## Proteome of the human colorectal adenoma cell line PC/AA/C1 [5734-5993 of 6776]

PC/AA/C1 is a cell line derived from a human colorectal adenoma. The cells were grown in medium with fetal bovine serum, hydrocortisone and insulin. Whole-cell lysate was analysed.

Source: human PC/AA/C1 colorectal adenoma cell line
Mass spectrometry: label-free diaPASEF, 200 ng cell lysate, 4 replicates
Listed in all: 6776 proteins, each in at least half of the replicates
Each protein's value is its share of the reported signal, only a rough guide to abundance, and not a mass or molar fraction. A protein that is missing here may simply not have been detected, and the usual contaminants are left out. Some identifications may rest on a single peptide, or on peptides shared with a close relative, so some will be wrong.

Peroxisomal ATPase PEX1 (PEX1): 6.1 ppm; CD109 antigen (CD109): 6.1 ppm, found in 3 of 4; Lipid scramblase CLPTM1L (CLPTM1L): 6.1 ppm; Diacylglycerol O-acyltransferase 1 (DGAT1): 6.1 ppm; Bifunctional arginine demethylase and lysyl-hydroxylase JMJD6 (JMJD6): 6.1 ppm; Serine/threonine-protein phosphatase 4 regulatory subunit 1 (PPP4R1): 6.1 ppm; Peptidyl-prolyl cis-trans isomerase-like 4 (PPIL4): 6.1 ppm, found in 3 of 4; MFS-type transporter SLC18B1 (SLC18B1): 6.1 ppm; Peroxisomal biogenesis factor 3 (PEX3): 6.1 ppm; Spindlin-1 (SPIN1): 6.1 ppm; Rho GTPase-activating protein 8 (ARHGAP8): 6.1 ppm, found in 3 of 4.
Cyclin-dependent kinase 4 inhibitor C (CDKN2C): 6.1 ppm; Mitochondrial amidoxime reducing component 2 (MTARC2): 6.1 ppm; Serine/threonine-protein kinase D2 (PRKD2): 6.1 ppm; SWI/SNF-related matrix-associated actin-dependent regulator of chromatin subfamily E member 1-related (HMG20B): 6.1 ppm; Kinesin light chain 3 (KLC3): 6.1 ppm; ELAV-like protein 2 (ELAVL2): 6.1 ppm; Queuosine 5'-phosphate N-glycosylase/hydrolase (QNG1): 6.1 ppm; Eukaryotic translation initiation factor 2D (EIF2D): 6.1 ppm; Ral GTPase-activating protein subunit alpha-2 (RALGAPA2): 6.1 ppm; Arginase-2, mitochondrial (ARG2): 6 ppm; Selenocysteine-specific elongation factor (EEFSEC): 6 ppm.
Patatin-like phospholipase domain-containing protein 4 (PNPLA4): 6 ppm; Tapasin-related protein (TAPBPL): 6 ppm; Centrosomal protein of 135 kDa (CEP135): 6 ppm, found in 3 of 4; Mevalonate kinase (MVK): 6 ppm; Solute carrier organic anion transporter family member 4A1 (SLCO4A1): 6 ppm, found in 2 of 4; Intermembrane lipid transfer protein VPS13C (VPS13C): 6 ppm; ATP-dependent RNA helicase DHX8 (DHX8): 6 ppm; Zinc finger protein 248 (ZNF248): 6 ppm; Dynactin subunit 4 (DCTN4): 6 ppm; Ribosome biogenesis protein NOP53 (NOP53): 6 ppm; Bromodomain-containing protein 9 (BRD9): 6 ppm.
Pleckstrin homology domain-containing family J member 1 (PLEKHJ1): 6 ppm; Bone morphogenetic protein 2 (BMP2): 6 ppm; Monoacylglycerol lipase ABHD6 (ABHD6): 6 ppm; Intraflagellar transport protein 43 homolog (IFT43): 6 ppm; tRNA (guanine-N(7)-)-methyltransferase (METTL1): 6 ppm; HAUS augmin-like complex subunit 6 (HAUS6): 6 ppm; Guanidinoacetate N-methyltransferase (GAMT): 6 ppm; Pre-mRNA-splicing factor SYF1 (XAB2): 6 ppm, found in 3 of 4; SPARC-related modular calcium-binding protein 2 (SMOC2): 6 ppm; [F-actin]-monooxygenase MICAL1 (MICAL1): 6 ppm; Phosphoribosyl pyrophosphate synthase-associated protein 2 (PRPSAP2): 6 ppm.
Partitioning defective 3 homolog (PARD3): 6 ppm; FXYD domain-containing ion transport regulator 5 (FXYD5): 6 ppm; RNA exonuclease 4 (REXO4): 6 ppm; Rab-like protein 2A (RABL2A/RABL2B): 6 ppm; Double-stranded RNA-binding protein Staufen homolog 2 (STAU2): 6 ppm; Small ribosomal subunit protein uS12m (MRPS12): 6 ppm; Phosphatidylinositol 5-phosphate 4-kinase type-2 alpha (PIP4K2A): 5.9 ppm; Protein regulator of cytokinesis 1 (PRC1): 5.9 ppm; NADH dehydrogenase (ubiquinone) complex I, assembly factor 6 (NDUFAF6): 5.9 ppm; Transcriptional adapter 1 (TADA1): 5.9 ppm; Zinc finger and BTB domain-containing protein 21 (ZBTB21): 5.9 ppm.
Endoglin (ENG): 5.9 ppm; RNA-binding protein 15 (RBM15): 5.9 ppm; Proton-activated chloride channel (PACC1): 5.9 ppm; DCN1-like protein 5 (DCUN1D5): 5.9 ppm; Cyclic AMP-dependent transcription factor ATF-4 (ATF4): 5.9 ppm, found in 3 of 4; RNA-binding protein FXR2 (FXR2): 5.9 ppm; AP-3 complex subunit delta-1 (AP3D1): 5.9 ppm; Phosphatidylinositol-3,5-bisphosphate 3-phosphatase MTMR3 (MTMR3): 5.9 ppm, found in 3 of 4; CKLF-like MARVEL transmembrane domain-containing protein 6 (CMTM6): 5.9 ppm; tRNA-splicing endonuclease subunit Sen2 (TSEN2): 5.9 ppm, found in 3 of 4; Adenylosuccinate lyase (ADSL): 5.9 ppm.
Inactive rhomboid protein 1 (RHBDF1): 5.9 ppm; Protein S100-A3 (S100A3): 5.9 ppm, found in 3 of 4; cAMP-dependent protein kinase inhibitor gamma (PKIG): 5.9 ppm; Glutamyl-tRNA(Gln) amidotransferase subunit A, mitochondrial (QRSL1): 5.8 ppm; Eukaryotic translation initiation factor 4E type 2 (EIF4E2): 5.8 ppm; tRNA-dihydrouridine(20) synthase [NAD(P)+]-like (DUS2): 5.8 ppm; Transcriptional adapter 3 (TADA3): 5.8 ppm; MIF4G domain-containing protein (MIF4GD): 5.8 ppm; E3 ubiquitin-protein ligase TRIM32 (TRIM32): 5.8 ppm; DNA replication licensing factor MCM5 (MCM5): 5.8 ppm; Cleavage and polyadenylation specificity factor subunit 2 (CPSF2): 5.8 ppm.
MAP kinase-activated protein kinase 5 (MAPKAPK5): 5.8 ppm, found in 2 of 4; ERBB receptor feedback inhibitor 1 (ERRFI1): 5.8 ppm, found in 3 of 4; Zinc finger protein 318 (ZNF318): 5.8 ppm; Cerebral dopamine neurotrophic factor (CDNF): 5.8 ppm; Homeobox protein HMX3 (HMX3): 5.8 ppm, found in 3 of 4; NGFI-A-binding protein 1 (NAB1): 5.8 ppm; RNA-binding protein 28 (RBM28): 5.8 ppm; NK-tumor recognition protein (NKTR): 5.8 ppm; Early growth response protein 1 (EGR1): 5.8 ppm; DISP complex protein LRCH3 (LRCH3): 5.8 ppm, found in 3 of 4; Protein transport protein Sec23B (SEC23B): 5.8 ppm.
Alpha-synuclein (SNCA): 5.8 ppm; Centriolar and ciliogenesis-associated protein HYLS1 (HYLS1): 5.8 ppm, found in 3 of 4; UBAP1-MVB12-associated (UMA)-domain containing protein 1 (UMAD1): 5.7 ppm; Nck-associated protein 5-like (NCKAP5L): 5.7 ppm; Fanconi anemia group E protein (FANCE): 5.7 ppm; Tubulin-specific chaperone cofactor E-like protein (TBCEL): 5.7 ppm; Cyclin-Y-like protein 1 (CCNYL1): 5.7 ppm; Pre-mRNA-splicing factor 18 (PRPF18): 5.7 ppm, found in 3 of 4; Centrosomal protein of 128 kDa (CEP128): 5.7 ppm; Centrosomal protein of 63 kDa (CEP63): 5.7 ppm; Phospholipase B-like 1 (PLBD1): 5.7 ppm.
Gamma-tubulin complex component 3 (TUBGCP3): 5.7 ppm; Immunoglobulin-like domain-containing receptor 2 (ILDR2): 5.7 ppm; Acidic fibroblast growth factor intracellular-binding protein (FIBP): 5.7 ppm; Cobalamin trafficking protein CblD (MMADHC): 5.7 ppm; 3-phosphoinositide-dependent protein kinase 1 (PDPK1): 5.7 ppm; Prenylcysteine oxidase 1-like (PCYOX1L): 5.7 ppm; Phospholipase D1 (PLD1): 5.7 ppm; Stromal interaction molecule 2 (STIM2): 5.7 ppm; Exocyst complex component 8 (EXOC8): 5.7 ppm; Protein Daple (CCDC88C): 5.7 ppm; Actin-related protein 10 (ACTR10): 5.7 ppm.
Cell adhesion molecule DSCAM (DSCAM): 5.7 ppm, found in 2 of 4; Beta-galactosidase-1-like protein 2 (GLB1L2): 5.7 ppm; Electron transfer flavoprotein regulatory factor 1 (ETFRF1): 5.7 ppm; Growth-regulated alpha protein (CXCL1/CXCL2/CXCL3): 5.7 ppm; Probable aminopeptidase NPEPL1 (NPEPL1): 5.7 ppm; Ubiquitin carboxyl-terminal hydrolase 43 (USP43): 5.7 ppm; DNA repair protein SWI5 homolog (SWI5): 5.7 ppm; SURP and G-patch domain-containing protein 2 (SUGP2): 5.7 ppm; Inactive rhomboid protein 2 (RHBDF2): 5.6 ppm; Sterile alpha motif domain-containing protein 9 (SAMD9): 5.6 ppm; Urokinase-type plasminogen activator (PLAU): 5.6 ppm.
Arf-GAP with coiled-coil, ANK repeat and PH domain-containing protein 3 (ACAP3): 5.6 ppm, found in 3 of 4; NCK-interacting protein with SH3 domain (NCKIPSD): 5.6 ppm; Antiviral innate immune response effector IFIT1 (IFIT1): 5.6 ppm; Ubiquitin carboxyl-terminal hydrolase 36 (USP36): 5.6 ppm, found in 3 of 4; Protein transport protein Sec24B (SEC24B): 5.6 ppm; DCC-interacting protein 13-alpha (APPL1): 5.6 ppm; Zinc transporter ZIP5 (SLC39A5): 5.6 ppm, found in 2 of 4; Ribitol-5-phosphate xylosyltransferase 1 (RXYLT1): 5.6 ppm; Moesin (MSN): 5.6 ppm, found in 2 of 4; TOX high mobility group box family member 2 (TOX2): 5.6 ppm, found in 3 of 4; Centrosome-associated protein ALMS1 (ALMS1): 5.6 ppm.
WD repeat-containing protein 20 (WDR20): 5.6 ppm, found in 3 of 4; DnaJ homolog subfamily C member 21 (DNAJC21): 5.6 ppm; Centrosomal protein of 83 kDa (CEP83): 5.6 ppm, found in 3 of 4; Nuclear factor NF-kappa-B p105 subunit (NFKB1): 5.6 ppm; Ribosomal protein S6 kinase alpha-4 (RPS6KA4): 5.6 ppm; E3 ubiquitin-protein ligase AMFR (AMFR): 5.6 ppm; Protein FAM53B (FAM53B): 5.6 ppm; Ras-related protein Rab-32 (RAB32): 5.6 ppm; R3H domain-containing protein 2 (R3HDM2): 5.6 ppm; Replication termination factor 2 (RTF2): 5.6 ppm; BRISC complex subunit Abraxas 2 (ABRAXAS2): 5.6 ppm.
Protein O-linked-mannose beta-1,2-N-acetylglucosaminyltransferase 1 (POMGNT1): 5.6 ppm; Arrestin domain-containing protein 1 (ARRDC1): 5.5 ppm; Phosphatidate cytidylyltransferase 2 (CDS2): 5.5 ppm; Protein ABHD14A (ABHD14A): 5.5 ppm; Required for meiotic nuclear division protein 1 homolog (RMND1): 5.5 ppm; Ribosomal RNA processing protein 1 homolog B (RRP1B): 5.5 ppm; Vezatin (VEZT): 5.5 ppm; Transcription elongation factor SPT5 (SUPT5H): 5.5 ppm; NF-kappa-B-repressing factor (NKRF): 5.5 ppm; Serine/threonine-protein phosphatase 2A 56 kDa regulatory subunit gamma isoform (PPP2R5C): 5.5 ppm; Regulatory-associated protein of mTOR (RPTOR): 5.5 ppm, found in 3 of 4.
Carbonic anhydrase 13 (CA13): 5.5 ppm, found in 2 of 4; Defensin-6 (DEFA6): 5.5 ppm; CLIP-associating protein 2 (CLASP2): 5.5 ppm; Inner centromere protein (INCENP): 5.5 ppm, found in 3 of 4; WW domain binding protein VOPP1 (VOPP1): 5.5 ppm, found in 3 of 4; DnaJ homolog subfamily C member 13 (DNAJC13): 5.5 ppm; 2-oxoadipate dehydrogenase complex component E1 (DHTKD1): 5.5 ppm; Small integral membrane protein 13 (SMIM13): 5.5 ppm; COMM domain-containing protein 7 (COMMD7): 5.5 ppm; Gap junction beta-3 protein (GJB3): 5.5 ppm; G-protein-signaling modulator 1 (GPSM1): 5.4 ppm, found in 3 of 4.
Copper homeostasis protein cutC homolog (CUTC): 5.4 ppm, found in 2 of 4; Ras GTPase-activating protein 1 (RASA1): 5.4 ppm; Centromere protein Q (CENPQ): 5.4 ppm; Ribonucleoside-diphosphate reductase large subunit (RRM1): 5.4 ppm; LYR motif-containing protein 4 (LYRM4): 5.4 ppm; WD repeat domain-containing protein 83 (WDR83): 5.4 ppm; Vacuole membrane protein 1 (VMP1): 5.4 ppm; Zinc finger protein 562 (ZNF562/ZNF561): 5.4 ppm, found in 2 of 4; Rho GTPase-activating protein 21 (ARHGAP21): 5.4 ppm; Transmembrane protein 263 (TMEM263): 5.4 ppm; Ubiquitin carboxyl-terminal hydrolase 28 (USP28): 5.4 ppm, found in 3 of 4.
Tubulin polymerization-promoting protein (TPPP): 5.4 ppm; Heat shock 70 kDa protein 12A (HSPA12A): 5.4 ppm; Axin-1 (AXIN1): 5.4 ppm; Fatty acid 2-hydroxylase (FA2H): 5.4 ppm; Enoyl-CoA hydratase domain-containing protein 2, mitochondrial (ECHDC2): 5.4 ppm; Mitochondrial import inner membrane translocase subunit Tim21 (TIMM21): 5.4 ppm, found in 3 of 4; Helicase SRCAP (SRCAP): 5.4 ppm; [Pyruvate dehydrogenase (acetyl-transferring)] kinase isozyme 1, mitochondrial (PDK1): 5.4 ppm; NAD-dependent protein deacylase sirtuin-6 (SIRT6): 5.4 ppm; Complex I assembly factor TIMMDC1, mitochondrial (TIMMDC1): 5.4 ppm; Peptidylprolyl isomerase domain and WD repeat-containing protein 1 (PPWD1): 5.4 ppm.
Ribonuclease P protein subunit p30 (RPP30): 5.4 ppm; Ribose-phosphate pyrophosphokinase 1 (PRPS1): 5.4 ppm; Protein kish-A (TMEM167A): 5.4 ppm; Histone acetyltransferase type B catalytic subunit (HAT1): 5.4 ppm; BTB/POZ domain-containing protein KCTD17 (KCTD17): 5.4 ppm; Collagen alpha-1(VI) chain (COL6A1): 5.4 ppm; TPA-induced transmembrane protein (TTMP): 5.3 ppm; Protein LRATD1 (LRATD1): 5.3 ppm; Pleckstrin homology-like domain family A member 2 (PHLDA2): 5.3 ppm; Phospholipase D2 (PLD2): 5.3 ppm; Serine/threonine-protein kinase VRK2 (VRK2): 5.3 ppm.
Proline-rich protein 36 (PRR36): 5.3 ppm, found in 2 of 4; Nuclear pore complex protein Nup85 (NUP85): 5.3 ppm; Ribonuclease H1 (RNASEH1): 5.3 ppm; Huntingtin-interacting protein 1 (HIP1): 5.3 ppm, found in 3 of 4; Neurobeachin (NBEA): 5.3 ppm; TGF-beta receptor type-1 (TGFBR1): 5.3 ppm, found in 3 of 4; DNA excision repair protein ERCC-6-like (ERCC6L): 5.3 ppm; Ribosomal oxygenase 2 (RIOX2): 5.3 ppm, found in 3 of 4; TATA-binding protein-associated factor 172 (BTAF1): 5.3 ppm; Nuclear valosin-containing protein-like (NVL): 5.3 ppm; 5-oxoprolinase (OPLAH): 5.3 ppm.
Protein angel homolog 2 (ANGEL2): 5.3 ppm; Zinc finger protein 646 (ZNF646): 5.3 ppm; Tropomodulin-2 (TMOD2): 5.3 ppm; Translation initiation factor IF-2, mitochondrial (MTIF2): 5.3 ppm; Zinc finger and SCAN domain-containing protein 25 (ZSCAN25): 5.3 ppm; Probable ATP-dependent RNA helicase DHX37 (DHX37): 5.3 ppm, found in 3 of 4; Carbamoyl-phosphate synthase [ammonia], mitochondrial (CPS1): 5.3 ppm; Tumor necrosis factor receptor superfamily member 1A (TNFRSF1A): 5.3 ppm, found in 3 of 4; Rab-3A-interacting protein (RAB3IP): 5.3 ppm; Serine/threonine-protein kinase Nek3 (NEK3): 5.3 ppm; Tesmin (TESMIN): 5.3 ppm.
ADP-ribosylation factor GTPase-activating protein 3 (ARFGAP3): 5.3 ppm; Beta-soluble NSF attachment protein (NAPB): 5.2 ppm; Trafficking protein particle complex subunit 9 (TRAPPC9): 5.2 ppm; Histone-arginine methyltransferase CARM1 (CARM1): 5.2 ppm; CST complex subunit TEN1 (TEN1): 5.2 ppm, found in 2 of 4; Lethal(2) giant larvae protein homolog 1 (LLGL1): 5.2 ppm; TBC1 domain family member 5 (TBC1D5): 5.2 ppm; NAD-capped RNA hydrolase NUDT12 (NUDT12): 5.2 ppm; Ribosomal RNA-processing protein 8 (RRP8): 5.2 ppm; Helicase MOV-10 (MOV10): 5.2 ppm; Forkhead box protein O1 (FOXO1): 5.2 ppm.
Hepatocyte nuclear factor 3-gamma (FOXA3): 5.2 ppm; Fatty acyl-CoA reductase 2 (FAR2): 5.2 ppm, found in 2 of 4; Sphingomyelin phosphodiesterase 4 (SMPD4): 5.2 ppm; Dual specificity mitogen-activated protein kinase kinase 6 (MAP2K6): 5.2 ppm; Uncharacterized protein C2orf72 (C2orf72): 5.2 ppm; Trinucleotide repeat-containing gene 6A protein (TNRC6A): 5.2 ppm; Aryl hydrocarbon receptor nuclear translocator (ARNT): 5.2 ppm; Monoglyceride lipase (MGLL): 5.2 ppm; Calpain-7 (CAPN7): 5.2 ppm, found in 3 of 4; RUN domain-containing protein 1 (RUNDC1): 5.2 ppm; Ribonuclease P protein subunit p25-like protein (RPP25L): 5.1 ppm.
Adhesion G protein-coupled receptor L1 (ADGRL1): 5.1 ppm; Cyclin-dependent kinase 4 (CDK4): 5.1 ppm; ERI1 exoribonuclease 3 (ERI3): 5.1 ppm; Sister chromatid cohesion protein PDS5 homolog B (PDS5B): 5.1 ppm; Integrator complex subunit 2 (INTS2): 5.1 ppm; Ras-related protein Rab-23 (RAB23): 5.1 ppm; Leukocyte receptor cluster member 8 (LENG8): 5.1 ppm; Protein C-mannosyl-transferase DPY19L1 (DPY19L1): 5.1 ppm; ATP-binding cassette sub-family B member 10, mitochondrial (ABCB10): 5.1 ppm, found in 3 of 4; Inositol polyphosphate 4-phosphatase type II (INPP4B): 5.1 ppm; tRNA (guanine-N(7)-)-methyltransferase non-catalytic subunit WDR4 (WDR4): 5.1 ppm, found in 3 of 4.
E3 ubiquitin-protein ligase UHRF1 (UHRF1): 5.1 ppm; AP2-associated protein kinase 1 (AAK1): 5.1 ppm; Zinc finger protein 507 (ZNF507): 5.1 ppm, found in 3 of 4; Zinc finger protein 592 (ZNF592): 5.1 ppm; Muscular LMNA-interacting protein (MLIP): 5.1 ppm; Thioredoxin-like protein 4A (TXNL4A): 5.1 ppm; Engulfment and cell motility protein 3 (ELMO3): 5.1 ppm.